Tetraspanin-3 (TSPAN3) in Homo sapiens (entries 1 to 187 of 375)

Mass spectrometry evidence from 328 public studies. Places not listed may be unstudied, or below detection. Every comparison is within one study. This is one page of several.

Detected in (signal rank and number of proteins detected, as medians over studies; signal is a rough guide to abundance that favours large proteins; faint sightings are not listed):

IMR-90 cells	rank 31 of 7500 (1 study)
KM12C cells	rank 240 of 6800 (1 study)
KM12SM cells	rank 340 of 6700 (1 study)
melanoma cells	rank 440 of 7400 (1 study)
valve interstitial cells	rank 530 of 7600 (1 study)
Flp-In 293 cells	rank 540 of 7700 (1 study)
LGG275 astrocytoma cells	rank 510 of 5300 (1 study)
cultured adipocytes	rank 710 of 6000 (1 study)
T-REx-293 cells	rank 950 of 8900 (1 study)
differentiated neurons	rank 570 of 3200 (1 study)
SW1463 cells	rank 960 of 8600 (1 study)
iPSC-derived midbrain dopaminergic neurons	rank 980 of 6800 (2 studies, 950 to 1000)
SK-MEL-2 cells	rank 1000 of 6600 (1 study)
MNT-1 cells	rank 990 of 5800 (2 studies, 710 to 1300)
LPS141 cells	rank 1200 of 8200 (1 study)
hepatic stellate cells	rank 1100 of 6400 (1 study)
dermal fibroblasts	rank 990 of 5000 (3 studies, 830 to 2100)
LS174T cells	rank 1100 of 6000 (1 study)
A2780 cells	rank 1300 of 7600 (2 studies, 600 to 1900)
HEK293 cells	rank 1200 of 7000 (24 studies, middle half 690 to 2100)
colon goblet cells	rank 1200 of 6800 (1 study)
bone marrow stromal cells	rank 580 of 1600 (1 study)
SK-MEL-147 cells	rank 1400 of 8000 (1 study)
BLM cells	rank 1300 of 7700 (1 study)
choroid plexus organoids	rank 1200 of 6300 (1 study)
iPSC-derived astrocytes (Homo sapiens with JC polyomavirus)	rank 1500 of 7600 (1 study)
Calu-3 cells	rank 1500 of 7400 (2 studies, 650 to 2300)
thoracic aorta	rank 1400 of 6800 (1 study)
HAP1 cells	rank 1500 of 7400 (6 studies, 1300 to 4900)
intestinal organoid monolayers (Homo sapiens with microbial community)	rank 1500 of 6300 (1 study)
EA.hy926 cells	rank 1800 of 7900 (2 studies, 1500 to 2000)
pancreatic ductal adenocarcinoma cells	rank 780 of 1400 (1 study)
Ewing sarcoma cells	rank 1800 of 7300 (1 study)
Calu-3 cells (Homo sapiens with Severe acute respiratory syndrome coronavirus 2)	rank 1800 of 7400 (3 studies, 670 to 3500)
SW620 cells	rank 1800 of 6800 (3 studies, 430 to 2500)
pancreatic islets	rank 1800 of 6900 (1 study)
A549-ACE2 cells (Homo sapiens with Severe acute respiratory syndrome-related coronavirus)	rank 1600 of 5700 (1 study)
pancreatic duct-like organoids	rank 1400 of 4200 (1 study)
A549 cells (Homo sapiens with Influenza A virus)	rank 2000 of 8600 (3 studies, 1500 to 3900)
urine	rank 910 of 1800 (2 studies, 480 to 1300)
WI-38 cells	rank 1100 of 2500 (1 study)
esophagus	rank 1400 of 3800 (2 studies, 740 to 2000)
olfactory bulb	rank 1300 of 3300 (1 study)
iPSC-derived astrocytes	rank 1800 of 6900 (3 studies, 550 to 2400)
fibroblasts	rank 1800 of 6100 (2 studies, 1700 to 1900)
skin fibroblasts	rank 1700 of 5700 (3 studies, 880 to 2200)
VL-17A cells	rank 1800 of 6100 (1 study)
HEL cells	rank 1700 of 5500 (1 study)
pheochromocytoma cells	rank 1400 of 3600 (1 study)
glioblastoma	rank 2200 of 8300 (2 studies, 2000 to 2300)
BT-549 cells	rank 2000 of 7000 (1 study)
coronary artery smooth muscle cells	rank 1500 of 3600 (2 studies, 1200 to 1700)
endothelial colony forming cells	rank 2200 of 8300 (1 study)
microglia	rank 2100 of 7200 (1 study)
brain microvascular endothelial cells	rank 1800 of 5100 (4 studies, 820 to 2400)
HEK293 Flp-In cells	rank 2300 of 8400 (1 study)
MelJuSo cells	rank 2100 of 6700 (1 study)
U251 cells	rank 1900 of 5400 (3 studies, 1600 to 3000)
hTERT-BJ-5ta fibroblasts	rank 1300 of 2300 (1 study)
HEK293T cells	rank 2100 of 6300 (14 studies, middle half 1800 to 2900)
VCaP cells	rank 2100 of 6300 (2 studies, 820 to 3400)
colon organoids	rank 2300 of 7500 (1 study)
astrocytes	rank 1900 of 4800 (2 studies, 500 to 3400)
proximal tubular epithelial cells	rank 2200 of 6400 (1 study)
differentiated neural progenitor cells	rank 2200 of 5900 (1 study)
neuroepithelial stem cells	rank 1600 of 3200 (1 study)
cerebral organoids	rank 2400 of 6800 (3 studies, 1400 to 4500)
EBC-1 cells	rank 2400 of 7100 (1 study)
pancreas	rank 2300 of 6200 (1 study)
cardiac fibroblasts	rank 1800 of 3900 (1 study)
A549-ACE2 cells (Homo sapiens with Severe acute respiratory syndrome coronavirus 2)	rank 2100 of 5400 (2 studies, 1700 to 2500)
neural progenitor cells	rank 2500 of 7500 (2 studies, 1000 to 4000)
ovarian tumor	rank 2700 of 8900 (1 study)
COR-L24 cells	rank 2700 of 8500 (1 study)
SF188 cells	rank 1600 of 2800 (1 study)
monocyte-derived macrophages	rank 2300 of 5900 (3 studies, 920 to 3500)
prostate cancer cells	rank 2800 of 8400 (2 studies, 2500 to 3100)
induced neurons	rank 2800 of 8700 (2 studies, 2000 to 3700)
perirhinal cortex	rank 2200 of 4900 (1 study)
transplanted colon organoids	rank 2100 of 4700 (1 study)
exocrine pancreas	rank 2600 of 6700 (1 study)
A549 cells	rank 2500 of 6500 (13 studies, middle half 1200 to 3900)
gastric cancer cell lines	rank 2800 of 7500 (1 study)
293T cells	rank 2400 of 5400 (2 studies, 1100 to 3600)
H226 cells	rank 1800 of 3100 (1 study)
SK-MEL-28 cells	rank 2800 of 7000 (2 studies, 1400 to 4100)
astrocytes (Homo sapiens with Human immunodeficiency virus 1 with Severe acute respiratory syndrome coronavirus 2)	rank 2500 of 5600 (1 study)
foreskin fibroblasts	rank 2400 of 5100 (2 studies, 1600 to 3300)
T24 cells	rank 1900 of 3000 (1 study)
SW480 cells	rank 3100 of 7900 (5 studies, 590 to 4000)
diffuse intrinsic pontine glioma cells	rank 2000 of 3300 (1 study)
A375 cells	rank 2900 of 7000 (4 studies, 1400 to 4000)
aortic endothelial cells	rank 2700 of 6100 (2 studies, 1400 to 4000)
THP-1 cells	rank 2800 of 6100 (5 studies, 1500 to 4200)
iPSC-derived macrophages	rank 2200 of 3700 (3 studies, 1600 to 2400)
Huh7 cells	rank 3400 of 9000 (4 studies, 2800 to 4700)
NCI-H1975 cells	rank 3200 of 7900 (1 study)
A549-ACE2 cells	rank 2700 of 5700 (3 studies, 1400 to 4200)
WM239A cells	rank 3100 of 7200 (1 study)
SH-SY5Y cells	rank 3300 of 8400 (7 studies, 1900 to 6700)
HEK293A cells	rank 2500 of 4400 (1 study)
liver sinusoidal endothelial cells	rank 3100 of 6800 (1 study)
retinal pigment epithelium	rank 3200 of 7100 (1 study)
glioblastoma primary cells	rank 2200 of 3200 (1 study)
Tig120 fibroblasts	rank 2300 of 3500 (1 study)
heart	rank 2600 of 4400 (1 study)
PSN1 cells	rank 3700 of 8900 (1 study)
RD cells	rank 3400 of 7700 (2 studies, 1600 to 5300)
astrocytes (Homo sapiens with Severe acute respiratory syndrome coronavirus 2)	rank 2900 of 5600 (1 study)
pericytes (Homo sapiens with Severe acute respiratory syndrome coronavirus 2)	rank 3200 of 6500 (1 study)
HCT116 cells	rank 3300 of 7200 (5 studies, 920 to 7300)
lymphoma cell lines	rank 3800 of 9100 (1 study)
MAST109 cells	rank 3800 of 8700 (1 study)
RH36 cells	rank 2600 of 4300 (1 study)
blood outgrowth endothelial cells	rank 3700 of 8300 (1 study)
iPSC-derived neurons	rank 3700 of 8000 (3 studies, 2500 to 5400)
pericytes (Homo sapiens with Human immunodeficiency virus 1 with Severe acute respiratory syndrome coronavirus 2)	rank 3300 of 6500 (1 study)
jejunal enteroids	rank 3400 of 6700 (1 study)
N/TERT-1 keratinocytes	rank 3400 of 6900 (1 study)
MV4-11 cells	rank 3800 of 8100 (2 studies, 2100 to 5500)
A673 cells	rank 3400 of 6300 (1 study)
293T cells (Homo sapiens with Severe acute respiratory syndrome coronavirus 2)	rank 3700 of 7600 (1 study)
NT2-D1 cells	rank 3000 of 4800 (1 study)
OECM-1 cells	rank 3500 of 6700 (1 study)
KCNR cells	rank 4000 of 8700 (1 study)
hESC-derived organoids	rank 3600 of 7200 (1 study)
Mast97 cells	rank 4000 of 8700 (1 study)
midbrain organoids	rank 3500 of 6300 (1 study)
U2OS cells	rank 4100 of 8800 (2 studies, 1300 to 7000)
OV231 cells	rank 3800 of 7200 (1 study)
NCI-H2030 cells	rank 4000 of 7900 (1 study)
kidney endothelial cells	rank 4100 of 8500 (1 study)
HUVEC	rank 4100 of 8500 (3 studies, 3400 to 4400)
MDA-MB-231 cells	rank 3800 of 7000 (5 studies, 1800 to 4700)
Huh7 cells (Homo sapiens with Severe acute respiratory syndrome coronavirus 2)	rank 3900 of 7600 (1 study)
iPSC-derived cardioids	rank 3100 of 4600 (1 study)
TT cells	rank 4200 of 8100 (1 study)
SK-N-BE(2) cells	rank 3600 of 6000 (1 study)
cardiac endothelial cells	rank 4300 of 8400 (1 study)
leukemic stem/progenitor cells	rank 4200 of 7800 (1 study)
HT-29 cells	rank 4500 of 9100 (3 studies, 2900 to 6000)
Jurkat cells	rank 4200 of 7900 (2 studies, 4000 to 4500)
synovial fibroblasts	rank 3700 of 6000 (1 study)
cholangiocytes	rank 4200 of 7500 (1 study)
U-937 cells	rank 3700 of 5800 (1 study)
dermal microvascular endothelial cells	rank 4000 of 6700 (2 studies, 3600 to 4300)
brain endothelial cells	rank 4500 of 8500 (1 study)
renal proximal tubular epithelial cells (Homo sapiens with BK polyomavirus)	rank 3900 of 6400 (1 study)
kidney tubular epithelial cells	rank 4800 of 9200 (1 study)
renal proximal tubular epithelial cells	rank 4000 of 6400 (1 study)
lung endothelial cells	rank 4600 of 8500 (1 study)
K029A cells	rank 4100 of 6600 (1 study)
pericytes	rank 4000 of 6500 (1 study)
RKO cells	rank 4300 of 7300 (2 studies, 3700 to 4900)
BE(2)-C cells	rank 4400 of 7400 (1 study)
liver endothelial cells	rank 4800 of 8400 (1 study)
1321N1 cells	rank 5400 of 11000 (1 study)
DAOY cells	rank 4400 of 7000 (1 study)
RCC4 cells	rank 4200 of 6300 (1 study)
iPSC-derived retinal pigment epithelium	rank 4700 of 7600 (1 study)
jejunal mucosa	rank 4300 of 6400 (1 study)
Caco-2 cells (Homo sapiens with Severe acute respiratory syndrome coronavirus 2)	rank 4700 of 7400 (1 study)
enteroids	rank 4300 of 6300 (1 study)
skin organoid epidermis	rank 4600 of 7100 (1 study)
liver metastasis	rank 4600 of 7000 (1 study)
SaOS-2 cells	rank 4600 of 7000 (1 study)
Caco-2 cells	rank 4800 of 7400 (1 study)
trophectoderm-like cells	rank 5200 of 8600 (1 study)
cultured cancer cells	rank 5100 of 8300 (1 study)
induced pluripotent stem cells	rank 5000 of 8000 (5 studies, 2300 to 6100)
HT-1080 cells	rank 5300 of 8900 (1 study)
mesenchymal stem cells	rank 4700 of 6800 (1 study)
mobilized peripheral blood CD34+ cells	rank 5200 of 8300 (1 study)
placenta barrier model	rank 4800 of 7000 (1 study)
iPSC-derived cardiomyocytes	rank 6000 of 11000 (1 study)
KBM-7 cells	rank 4900 of 7500 (1 study)
U-87 MG cells	rank 4900 of 7400 (1 study)
NB1 cells	rank 5400 of 8300 (2 studies, 4500 to 6200)
articular chondrocytes	rank 5000 of 7200 (1 study)
HepG2 cells	rank 5400 of 8200 (4 studies, 2000 to 5800)
iPSC-derived neural cells	rank 5500 of 8300 (1 study)
SU.86.86 cells	rank 5400 of 7900 (1 study)
prefrontal cortex	rank 5600 of 8500 (1 study)

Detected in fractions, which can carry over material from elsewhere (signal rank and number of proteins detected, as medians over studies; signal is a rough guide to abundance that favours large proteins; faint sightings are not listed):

A549 cells, late endosomes (Homo sapiens with Influenza A virus)	rank 9 of 7200 (1 study)
IMR-90 cells, soluble fraction	rank 13 of 7100 (1 study)
HEK293T cells, lysosomes	rank 16 of 2700 (1 study)
PC-3 cells, extracellular vesicles	rank 47 of 670 (1 study)